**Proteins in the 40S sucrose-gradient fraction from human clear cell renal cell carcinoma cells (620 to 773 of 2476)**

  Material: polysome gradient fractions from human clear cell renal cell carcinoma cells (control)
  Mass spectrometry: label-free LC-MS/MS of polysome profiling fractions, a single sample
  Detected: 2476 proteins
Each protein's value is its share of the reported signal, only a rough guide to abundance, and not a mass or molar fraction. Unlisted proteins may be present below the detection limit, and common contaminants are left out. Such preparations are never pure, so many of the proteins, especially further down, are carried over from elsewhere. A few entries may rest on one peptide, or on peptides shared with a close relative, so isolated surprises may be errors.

{"Rank": 620, "Gene": "HELLS", "Name": "Lymphoid-specific helicase", "Abundance (%)": 0.015, "Annotated in": "nucleus"}
{"Rank": 621, "Gene": "NDUFS7", "Name": "NADH dehydrogenase [ubiquinone] iron-sulfur protein 7, mitochondrial", "Abundance (%)": 0.015, "Annotated in": "mitochondrion"}
{"Rank": 622, "Gene": "MRPL54", "Name": "Large ribosomal subunit protein mL54", "Abundance (%)": 0.015, "Annotated in": "mitochondrion"}
{"Rank": 623, "Gene": "SNRPA", "Name": "U1 small nuclear ribonucleoprotein A", "Abundance (%)": 0.015, "Annotated in": "nucleus"}
{"Rank": 624, "Gene": "SLC16A1", "Name": "Monocarboxylate transporter 1", "Abundance (%)": 0.015, "Annotated in": "cell membrane and basolateral cell membrane"}
{"Rank": 625, "Gene": "YWHAH", "Name": "14-3-3 protein eta", "Abundance (%)": 0.014, "Annotated in": ""}
{"Rank": 626, "Gene": "RFC5", "Name": "Replication factor C subunit 5", "Abundance (%)": 0.014, "Annotated in": "nucleus"}
{"Rank": 627, "Gene": "MRPL35", "Name": "Large ribosomal subunit protein bL35m", "Abundance (%)": 0.014, "Annotated in": "mitochondrion"}
{"Rank": 628, "Gene": "NDUFV2", "Name": "NADH dehydrogenase [ubiquinone] flavoprotein 2, mitochondrial", "Abundance (%)": 0.014, "Annotated in": "mitochondrion"}
{"Rank": 629, "Gene": "CTSD", "Name": "Cathepsin D", "Abundance (%)": 0.014, "Annotated in": "lysosome and melanosome"}
{"Rank": 630, "Gene": "MATR3", "Name": "Matrin-3", "Abundance (%)": 0.014, "Annotated in": "nucleus"}
{"Rank": 631, "Gene": "STOML2", "Name": "Stomatin-like protein 2, mitochondrial", "Abundance (%)": 0.014, "Annotated in": "cell membrane and mitochondrion"}
{"Rank": 632, "Gene": "NUP205", "Name": "Nuclear pore complex protein Nup205", "Abundance (%)": 0.014, "Annotated in": "nucleus and nuclear pore complex"}
{"Rank": 633, "Gene": "WDR7", "Name": "WD repeat-containing protein 7", "Abundance (%)": 0.014, "Annotated in": ""}
{"Rank": 634, "Gene": "ASS1", "Name": "Argininosuccinate synthase", "Abundance (%)": 0.014, "Annotated in": "cytoplasm and cytosol"}
{"Rank": 635, "Gene": "AP2M1", "Name": "AP-2 complex subunit mu", "Abundance (%)": 0.014, "Annotated in": "cell membrane and membrane"}
{"Rank": 636, "Gene": "ANAPC5", "Name": "Anaphase-promoting complex subunit 5", "Abundance (%)": 0.014, "Annotated in": "nucleus and cytoplasm"}
{"Rank": 637, "Gene": "SRP54", "Name": "Signal recognition particle subunit SRP54", "Abundance (%)": 0.014, "Annotated in": "nucleus and cytoplasm"}
{"Rank": 638, "Gene": "HDAC2", "Name": "Histone deacetylase 2", "Abundance (%)": 0.014, "Annotated in": "nucleus and cytoplasm"}
{"Rank": 639, "Gene": "PAICS", "Name": "Bifunctional phosphoribosylaminoimidazole carboxylase/phosphoribosylaminoimidazole succinocarboxamide synthetase", "Abundance (%)": 0.014, "Annotated in": ""}
{"Rank": 640, "Gene": "TARS1", "Name": "Threonine--tRNA ligase 1, cytoplasmic", "Abundance (%)": 0.014, "Annotated in": "cytoplasm"}
{"Rank": 641, "Gene": "PFKP", "Name": "ATP-dependent 6-phosphofructokinase, platelet type", "Abundance (%)": 0.014, "Annotated in": "cytoplasm"}
{"Rank": 642, "Gene": "MOV10", "Name": "Helicase MOV-10", "Abundance (%)": 0.014, "Annotated in": "cytoplasm and p-body"}
{"Rank": 643, "Gene": "MRPS35", "Name": "Small ribosomal subunit protein mS35", "Abundance (%)": 0.014, "Annotated in": "mitochondrion"}
{"Rank": 644, "Gene": "CHD4", "Name": "Chromodomain-helicase-DNA-binding protein 4", "Abundance (%)": 0.014, "Annotated in": "nucleus and cytoplasm"}
{"Rank": 645, "Gene": "MYL12B", "Name": "Myosin regulatory light chain 12B", "Abundance (%)": 0.014, "Annotated in": ""}
{"Rank": 646, "Gene": "P4HA1", "Name": "Prolyl 4-hydroxylase subunit alpha-1", "Abundance (%)": 0.014, "Annotated in": "endoplasmic reticulum"}
{"Rank": 647, "Gene": "APEH", "Name": "Acylamino-acid-releasing enzyme", "Abundance (%)": 0.013, "Annotated in": "cytoplasm"}
{"Rank": 648, "Gene": "SF3A3", "Name": "Splicing factor 3A subunit 3", "Abundance (%)": 0.013, "Annotated in": "nucleus"}
{"Rank": 649, "Gene": "PEX14", "Name": "Peroxisomal membrane protein PEX14", "Abundance (%)": 0.013, "Annotated in": "peroxisome"}
{"Rank": 650, "Gene": "PES1", "Name": "Pescadillo homolog", "Abundance (%)": 0.013, "Annotated in": "nucleus and nucleolus"}
{"Rank": 651, "Gene": "OLA1", "Name": "Obg-like ATPase 1", "Abundance (%)": 0.013, "Annotated in": "cytoplasm and nucleus"}
{"Rank": 652, "Gene": "RIOK3", "Name": "Serine/threonine-protein kinase RIO3", "Abundance (%)": 0.013, "Annotated in": "cytoplasm"}
{"Rank": 653, "Gene": "RPL26", "Name": "Large ribosomal subunit protein uL24", "Abundance (%)": 0.013, "Annotated in": "cytoplasm"}
{"Rank": 654, "Gene": "RFC4", "Name": "Replication factor C subunit 4", "Abundance (%)": 0.013, "Annotated in": "nucleus"}
{"Rank": 655, "Gene": "SRPK1", "Name": "SRSF protein kinase 1", "Abundance (%)": 0.013, "Annotated in": "cytoplasm and nucleus"}
{"Rank": 656, "Gene": "MRPL49", "Name": "Large ribosomal subunit protein mL49", "Abundance (%)": 0.013, "Annotated in": "mitochondrion"}
{"Rank": 657, "Gene": "HTT", "Name": "Huntingtin", "Abundance (%)": 0.013, "Annotated in": "cytoplasm and nucleus"}
{"Rank": 658, "Gene": "RPL24", "Name": "Large ribosomal subunit protein eL24", "Abundance (%)": 0.013, "Annotated in": "cytoplasm"}
{"Rank": 659, "Gene": "BLMH", "Name": "Bleomycin hydrolase", "Abundance (%)": 0.013, "Annotated in": "cytoplasm and cytoplasmic granule"}
{"Rank": 660, "Gene": "SOD1", "Name": "Superoxide dismutase [Cu-Zn]", "Abundance (%)": 0.013, "Annotated in": "cytoplasm and nucleus"}
{"Rank": 661, "Gene": "MTREX", "Name": "Exosome RNA helicase MTR4", "Abundance (%)": 0.013, "Annotated in": "nucleus and nucleoplasm"}
{"Rank": 662, "Gene": "ESYT1", "Name": "Extended synaptotagmin-1", "Abundance (%)": 0.013, "Annotated in": "endoplasmic reticulum and cell membrane"}
{"Rank": 663, "Gene": "ATP5IF1", "Name": "ATPase inhibitor, mitochondrial", "Abundance (%)": 0.013, "Annotated in": "mitochondrion"}
{"Rank": 664, "Gene": "STMN1", "Name": "Stathmin", "Abundance (%)": 0.013, "Annotated in": "cytoplasm and cytoskeleton"}
{"Rank": 665, "Gene": "COPE", "Name": "Coatomer subunit epsilon", "Abundance (%)": 0.013, "Annotated in": "cytoplasm and Golgi"}
{"Rank": 666, "Gene": "EIF4A2", "Name": "Eukaryotic initiation factor 4A-II", "Abundance (%)": 0.013, "Annotated in": ""}
{"Rank": 667, "Gene": "PTBP1", "Name": "Polypyrimidine tract-binding protein 1", "Abundance (%)": 0.013, "Annotated in": "nucleus"}
{"Rank": 668, "Gene": "AIFM1", "Name": "Apoptosis-inducing factor 1, mitochondrial", "Abundance (%)": 0.013, "Annotated in": "mitochondrion and cytoplasm"}
{"Rank": 669, "Gene": "ARG1", "Name": "Arginase-1", "Abundance (%)": 0.013, "Annotated in": "cytoplasm and cytoplasmic granule"}
{"Rank": 670, "Gene": "NDUFB3", "Name": "NADH dehydrogenase [ubiquinone] 1 beta subcomplex subunit 3", "Abundance (%)": 0.013, "Annotated in": "mitochondrion"}
{"Rank": 671, "Gene": "CAPZA1", "Name": "F-actin-capping protein subunit alpha-1", "Abundance (%)": 0.013, "Annotated in": "cytoplasm and cytoskeleton"}
{"Rank": 672, "Gene": "RPL8", "Name": "Large ribosomal subunit protein uL2", "Abundance (%)": 0.012, "Annotated in": "cytoplasm"}
{"Rank": 673, "Gene": "ACTR2", "Name": "Actin-related protein 2", "Abundance (%)": 0.012, "Annotated in": "cytoplasm and cytoskeleton"}
{"Rank": 674, "Gene": "PSME1", "Name": "Proteasome activator complex subunit 1", "Abundance (%)": 0.012, "Annotated in": ""}
{"Rank": 675, "Gene": "MT-ND4", "Name": "NADH-ubiquinone oxidoreductase chain 4", "Abundance (%)": 0.012, "Annotated in": "mitochondrion"}
{"Rank": 676, "Gene": "UQCRFS1", "Name": "Cytochrome b-c1 complex subunit Rieske, mitochondrial", "Abundance (%)": 0.012, "Annotated in": "mitochondrion"}
{"Rank": 677, "Gene": "GTPBP10", "Name": "GTP-binding protein 10", "Abundance (%)": 0.012, "Annotated in": "nucleus and nucleolus"}
{"Rank": 678, "Gene": "C1QBP", "Name": "Complement component 1 Q subcomponent-binding protein, mitochondrial", "Abundance (%)": 0.012, "Annotated in": "mitochondrion and nucleus"}
{"Rank": 679, "Gene": "TXNL1", "Name": "Thioredoxin-like protein 1", "Abundance (%)": 0.012, "Annotated in": "cytoplasm and nucleus"}
{"Rank": 680, "Gene": "NDUFA6", "Name": "NADH dehydrogenase [ubiquinone] 1 alpha subcomplex subunit 6", "Abundance (%)": 0.012, "Annotated in": "mitochondrion"}
{"Rank": 681, "Gene": "PKP1", "Name": "Plakophilin-1", "Abundance (%)": 0.012, "Annotated in": "cell junction and desmosome"}
{"Rank": 682, "Gene": "GPRC5A", "Name": "Retinoic acid-induced protein 3", "Abundance (%)": 0.012, "Annotated in": "cell membrane and cytoplasmic vesicle membrane"}
{"Rank": 683, "Gene": "KPNA2", "Name": "Importin subunit alpha-1", "Abundance (%)": 0.012, "Annotated in": "cytoplasm and nucleus"}
{"Rank": 684, "Gene": "ZNF638", "Name": "Zinc finger protein 638", "Abundance (%)": 0.012, "Annotated in": "nucleus"}
{"Rank": 685, "Gene": "NDUFS5", "Name": "NADH dehydrogenase [ubiquinone] iron-sulfur protein 5", "Abundance (%)": 0.012, "Annotated in": "mitochondrion"}
{"Rank": 686, "Gene": "CTNND1", "Name": "Catenin delta-1", "Abundance (%)": 0.012, "Annotated in": "cell junction and adherens junction"}
{"Rank": 687, "Gene": "DERA", "Name": "Deoxyribose-phosphate aldolase", "Abundance (%)": 0.012, "Annotated in": "cytoplasm and cytoplasmic granule"}
{"Rank": 688, "Gene": "IDH1", "Name": "Isocitrate dehydrogenase [NADP] cytoplasmic", "Abundance (%)": 0.012, "Annotated in": "cytoplasm and cytosol"}
{"Rank": 689, "Gene": "EFHD1", "Name": "EF-hand domain-containing protein D1", "Abundance (%)": 0.012, "Annotated in": "mitochondrion"}
{"Rank": 690, "Gene": "ARHGEF2", "Name": "Rho guanine nucleotide exchange factor 2", "Abundance (%)": 0.012, "Annotated in": "cytoplasm and cytoskeleton"}
{"Rank": 691, "Gene": "NDUFB4", "Name": "NADH dehydrogenase [ubiquinone] 1 beta subcomplex subunit 4", "Abundance (%)": 0.012, "Annotated in": "mitochondrion"}
{"Rank": 692, "Gene": "ACTR1A", "Name": "Alpha-centractin", "Abundance (%)": 0.012, "Annotated in": "cytoplasm and cytoskeleton"}
{"Rank": 693, "Gene": "EHD1", "Name": "EH domain-containing protein 1", "Abundance (%)": 0.012, "Annotated in": "recycling endosome membrane and early endosome membrane"}
{"Rank": 694, "Gene": "SHMT2", "Name": "Serine hydroxymethyltransferase, mitochondrial", "Abundance (%)": 0.012, "Annotated in": "mitochondrion and cytoplasm"}
{"Rank": 695, "Gene": "SNRNP40", "Name": "U5 small nuclear ribonucleoprotein 40 kDa protein", "Abundance (%)": 0.012, "Annotated in": "nucleus"}
{"Rank": 696, "Gene": "SEC22B", "Name": "Vesicle-trafficking protein SEC22b", "Abundance (%)": 0.012, "Annotated in": "endoplasmic reticulum and Golgi"}
{"Rank": 697, "Gene": "RFC3", "Name": "Replication factor C subunit 3", "Abundance (%)": 0.012, "Annotated in": "nucleus"}
{"Rank": 698, "Gene": "RPS6KA1", "Name": "Ribosomal protein S6 kinase alpha-1", "Abundance (%)": 0.012, "Annotated in": "nucleus and cytoplasm"}
{"Rank": 699, "Gene": "ARPC4", "Name": "Actin-related protein 2/3 complex subunit 4", "Abundance (%)": 0.012, "Annotated in": "cytoplasm and cytoskeleton"}
{"Rank": 700, "Gene": "NDUFB7", "Name": "NADH dehydrogenase [ubiquinone] 1 beta subcomplex subunit 7", "Abundance (%)": 0.011, "Annotated in": "mitochondrion"}
{"Rank": 701, "Gene": "LIN7C", "Name": "Protein lin-7 homolog C", "Abundance (%)": 0.011, "Annotated in": "cell membrane and basolateral cell membrane"}
{"Rank": 702, "Gene": "MT-ATP6", "Name": "ATP synthase F(0) complex subunit a", "Abundance (%)": 0.011, "Annotated in": "mitochondrion"}
{"Rank": 703, "Gene": "EPHX1", "Name": "Epoxide hydrolase 1", "Abundance (%)": 0.011, "Annotated in": "microsome membrane and endoplasmic reticulum"}
{"Rank": 704, "Gene": "WDR11", "Name": "WD repeat-containing protein 11", "Abundance (%)": 0.011, "Annotated in": "cytoplasm and cytoskeleton"}
{"Rank": 705, "Gene": "PHF5A", "Name": "PHD finger-like domain-containing protein 5A", "Abundance (%)": 0.011, "Annotated in": "nucleus"}
{"Rank": 706, "Gene": "SRSF6", "Name": "Serine/arginine-rich splicing factor 6", "Abundance (%)": 0.011, "Annotated in": "nucleus"}
{"Rank": 707, "Gene": "COX7A2L", "Name": "Cytochrome c oxidase subunit 7A2-like, mitochondrial", "Abundance (%)": 0.011, "Annotated in": "mitochondrion"}
{"Rank": 708, "Gene": "CAPN1", "Name": "Calpain-1 catalytic subunit", "Abundance (%)": 0.011, "Annotated in": "cytoplasm and cell membrane"}
{"Rank": 709, "Gene": "NOC2L", "Name": "Nucleolar complex protein 2 homolog", "Abundance (%)": 0.011, "Annotated in": "nucleus and nucleoplasm"}
{"Rank": 710, "Gene": "HADHB", "Name": "Trifunctional enzyme subunit beta, mitochondrial", "Abundance (%)": 0.011, "Annotated in": "mitochondrion and endoplasmic reticulum"}
{"Rank": 711, "Gene": "ATP5ME", "Name": "ATP synthase F(0) complex subunit e, mitochondrial", "Abundance (%)": 0.011, "Annotated in": "mitochondrion"}
{"Rank": 712, "Gene": "RTCB", "Name": "RNA-splicing ligase RtcB homolog", "Abundance (%)": 0.011, "Annotated in": "nucleus and cytoplasm"}
{"Rank": 713, "Gene": "CEBPZ", "Name": "CCAAT/enhancer-binding protein zeta", "Abundance (%)": 0.011, "Annotated in": "nucleus"}
{"Rank": 714, "Gene": "HLA-A", "Name": "HLA class I histocompatibility antigen, A alpha chain", "Abundance (%)": 0.011, "Annotated in": "cell membrane and endoplasmic reticulum"}
{"Rank": 715, "Gene": "RPL17", "Name": "Large ribosomal subunit protein uL22", "Abundance (%)": 0.011, "Annotated in": "cytoplasm"}
{"Rank": 716, "Gene": "MAP7", "Name": "Ensconsin", "Abundance (%)": 0.011, "Annotated in": "cytoplasm and perinuclear region"}
{"Rank": 717, "Gene": "MVP", "Name": "Major vault protein", "Abundance (%)": 0.011, "Annotated in": "cytoplasm and nucleus"}
{"Rank": 718, "Gene": "YWHAQ", "Name": "14-3-3 protein theta", "Abundance (%)": 0.011, "Annotated in": "cytoplasm"}
{"Rank": 719, "Gene": "RPL23A", "Name": "Large ribosomal subunit protein uL23", "Abundance (%)": 0.011, "Annotated in": "cytoplasm and nucleus"}
{"Rank": 720, "Gene": "MALSU1", "Name": "Mitochondrial assembly of ribosomal large subunit protein 1", "Abundance (%)": 0.011, "Annotated in": "mitochondrion"}
{"Rank": 721, "Gene": "BCAP31", "Name": "B-cell receptor-associated protein 31", "Abundance (%)": 0.011, "Annotated in": "endoplasmic reticulum"}
{"Rank": 722, "Gene": "DYNLL1", "Name": "Dynein light chain 1, cytoplasmic", "Abundance (%)": 0.011, "Annotated in": "cytoplasm and cytoskeleton"}
{"Rank": 723, "Gene": "DNAJA3", "Name": "DnaJ homolog subfamily A member 3, mitochondrial", "Abundance (%)": 0.011, "Annotated in": "mitochondrion and cytoplasm"}
{"Rank": 724, "Gene": "HYOU1", "Name": "Hypoxia up-regulated protein 1", "Abundance (%)": 0.011, "Annotated in": "endoplasmic reticulum"}
{"Rank": 725, "Gene": "SOD2", "Name": "Superoxide dismutase [Mn], mitochondrial", "Abundance (%)": 0.011, "Annotated in": "mitochondrion"}
{"Rank": 726, "Gene": "AHSA1", "Name": "Activator of 90 kDa heat shock protein ATPase homolog 1", "Abundance (%)": 0.011, "Annotated in": "cytoplasm and cytosol"}
{"Rank": 727, "Gene": "ACTR3", "Name": "Actin-related protein 3", "Abundance (%)": 0.011, "Annotated in": "cytoplasm and cytoskeleton"}
{"Rank": 728, "Gene": "AP3D1", "Name": "AP-3 complex subunit delta-1", "Abundance (%)": 0.011, "Annotated in": "cytoplasm and Golgi"}
{"Rank": 729, "Gene": "GSDMA", "Name": "Gasdermin-A", "Abundance (%)": 0.011, "Annotated in": "cytoplasm and perinuclear region"}
{"Rank": 730, "Gene": "PSME4", "Name": "Proteasome activator complex subunit 4", "Abundance (%)": 0.01, "Annotated in": "cytoplasm and cytosol"}
{"Rank": 731, "Gene": "DHX29", "Name": "ATP-dependent RNA helicase DHX29", "Abundance (%)": 0.01, "Annotated in": "cytoplasm"}
{"Rank": 732, "Gene": "TSSC4", "Name": "U5 small nuclear ribonucleoprotein TSSC4", "Abundance (%)": 0.01, "Annotated in": "nucleus and cytoplasm"}
{"Rank": 733, "Gene": "FEN1", "Name": "Flap endonuclease 1", "Abundance (%)": 0.01, "Annotated in": "nucleus and nucleolus"}
{"Rank": 734, "Gene": "SMC1A", "Name": "Structural maintenance of chromosomes protein 1A", "Abundance (%)": 0.01, "Annotated in": "nucleus and chromosome"}
{"Rank": 735, "Gene": "TSPO", "Name": "Translocator protein", "Abundance (%)": 0.01, "Annotated in": "mitochondrion"}
{"Rank": 736, "Gene": "DAD1", "Name": "Dolichyl-diphosphooligosaccharide--protein glycosyltransferase subunit DAD1", "Abundance (%)": 0.01, "Annotated in": "endoplasmic reticulum"}
{"Rank": 737, "Gene": "TRMT1L", "Name": "tRNA (guanine(27)-N(2))-dimethyltransferase", "Abundance (%)": 0.01, "Annotated in": "nucleus and nucleolus"}
{"Rank": 738, "Gene": "ZNF326", "Name": "DBIRD complex subunit ZNF326", "Abundance (%)": 0.01, "Annotated in": "nucleus"}
{"Rank": 739, "Gene": "ITGA6", "Name": "Integrin alpha-6", "Abundance (%)": 0.01, "Annotated in": "cell membrane"}
{"Rank": 740, "Gene": "FH", "Name": "Fumarate hydratase, mitochondrial", "Abundance (%)": 0.01, "Annotated in": "mitochondrion and cytoplasm"}
{"Rank": 741, "Gene": "NQO1", "Name": "NAD(P)H dehydrogenase [quinone] 1", "Abundance (%)": 0.01, "Annotated in": "cytoplasm and cytosol"}
{"Rank": 742, "Gene": "NCAPH", "Name": "Condensin complex subunit 2", "Abundance (%)": 0.01, "Annotated in": "nucleus and cytoplasm"}
{"Rank": 743, "Gene": "CUL4B", "Name": "Cullin-4B", "Abundance (%)": 0.01, "Annotated in": "cytoplasm and nucleus"}
{"Rank": 744, "Gene": "MYL6", "Name": "Myosin light polypeptide 6", "Abundance (%)": 0.01, "Annotated in": ""}
{"Rank": 745, "Gene": "COPS2", "Name": "COP9 signalosome complex subunit 2", "Abundance (%)": 0.0099, "Annotated in": "cytoplasm and nucleus"}
{"Rank": 746, "Gene": "ARPC2", "Name": "Actin-related protein 2/3 complex subunit 2", "Abundance (%)": 0.0099, "Annotated in": "cytoplasm and cytoskeleton"}
{"Rank": 747, "Gene": "PPP1CC", "Name": "Serine/threonine-protein phosphatase PP1-gamma catalytic subunit", "Abundance (%)": 0.0099, "Annotated in": "cytoplasm and nucleus"}
{"Rank": 748, "Gene": "AGR2", "Name": "Anterior gradient protein 2 homolog", "Abundance (%)": 0.0096, "Annotated in": "secreted and endoplasmic reticulum"}
{"Rank": 749, "Gene": "ITGB1", "Name": "Integrin beta-1", "Abundance (%)": 0.0096, "Annotated in": "cell membrane and cell projection"}
{"Rank": 750, "Gene": "WDR18", "Name": "WD repeat-containing protein 18", "Abundance (%)": 0.0096, "Annotated in": "nucleus and nucleolus"}
{"Rank": 751, "Gene": "RIF1", "Name": "Telomere-associated protein RIF1", "Abundance (%)": 0.0095, "Annotated in": "nucleus and chromosome"}
{"Rank": 752, "Gene": "ARL6IP5", "Name": "PRA1 family protein 3", "Abundance (%)": 0.0095, "Annotated in": "endoplasmic reticulum and cell membrane"}
{"Rank": 753, "Gene": "GNL3", "Name": "Guanine nucleotide-binding protein-like 3", "Abundance (%)": 0.0095, "Annotated in": "nucleus and nucleolus"}
{"Rank": 754, "Gene": "HERC2", "Name": "E3 ubiquitin-protein ligase HERC2", "Abundance (%)": 0.0095, "Annotated in": "cytoplasm and cytoskeleton"}
{"Rank": 755, "Gene": "PTDSS1", "Name": "Phosphatidylserine synthase 1", "Abundance (%)": 0.0094, "Annotated in": "endoplasmic reticulum"}
{"Rank": 756, "Gene": "TXNRD1", "Name": "Thioredoxin reductase 1, cytoplasmic", "Abundance (%)": 0.0094, "Annotated in": "cytoplasm and nucleus"}
{"Rank": 757, "Gene": "RANBP1", "Name": "Ran-specific GTPase-activating protein", "Abundance (%)": 0.0093, "Annotated in": ""}
{"Rank": 758, "Gene": "CLIC1", "Name": "Chloride intracellular channel protein 1", "Abundance (%)": 0.0093, "Annotated in": "nucleus and cytoplasm"}
{"Rank": 759, "Gene": "EIF4B", "Name": "Eukaryotic translation initiation factor 4B", "Abundance (%)": 0.0093, "Annotated in": ""}
{"Rank": 760, "Gene": "WDR26", "Name": "WD repeat-containing protein 26", "Abundance (%)": 0.0093, "Annotated in": "cytoplasm and nucleus"}
{"Rank": 761, "Gene": "NIT2", "Name": "Omega-amidase NIT2", "Abundance (%)": 0.0092, "Annotated in": "cytoplasm"}
{"Rank": 762, "Gene": "TUBB6", "Name": "Tubulin beta-6 chain", "Abundance (%)": 0.0092, "Annotated in": "cytoplasm and cytoskeleton"}
{"Rank": 763, "Gene": "PTPA", "Name": "Serine/threonine-protein phosphatase 2A activator", "Abundance (%)": 0.0092, "Annotated in": "cytoplasm and nucleus"}
{"Rank": 764, "Gene": "ITGB4", "Name": "Integrin beta-4", "Abundance (%)": 0.0091, "Annotated in": "cell membrane and cell junction"}
{"Rank": 765, "Gene": "HNRNPDL", "Name": "Heterogeneous nuclear ribonucleoprotein D-like", "Abundance (%)": 0.0091, "Annotated in": "nucleus and cytoplasm"}
{"Rank": 766, "Gene": "BZW1", "Name": "eIF5-mimic protein 2", "Abundance (%)": 0.0091, "Annotated in": ""}
{"Rank": 767, "Gene": "CDC5L", "Name": "Cell division cycle 5-like protein", "Abundance (%)": 0.0091, "Annotated in": "nucleus and cytoplasm"}
{"Rank": 768, "Gene": "DCTN2", "Name": "Dynactin subunit 2", "Abundance (%)": 0.009, "Annotated in": "cytoplasm and cytoskeleton"}
{"Rank": 769, "Gene": "GNB2", "Name": "Guanine nucleotide-binding protein G(I)/G(S)/G(T) subunit beta-2", "Abundance (%)": 0.009, "Annotated in": "cytoplasm and perinuclear region"}
{"Rank": 770, "Gene": "MRPL33", "Name": "Large ribosomal subunit protein bL33m", "Abundance (%)": 0.009, "Annotated in": "mitochondrion"}
{"Rank": 771, "Gene": "LEO1", "Name": "RNA polymerase-associated protein LEO1", "Abundance (%)": 0.009, "Annotated in": "nucleus"}
{"Rank": 772, "Gene": "LAS1L", "Name": "Ribosomal biogenesis protein LAS1L", "Abundance (%)": 0.009, "Annotated in": "nucleus and nucleolus"}
{"Rank": 773, "Gene": "GSTM3", "Name": "Glutathione S-transferase Mu 3", "Abundance (%)": 0.009, "Annotated in": "cytoplasm"}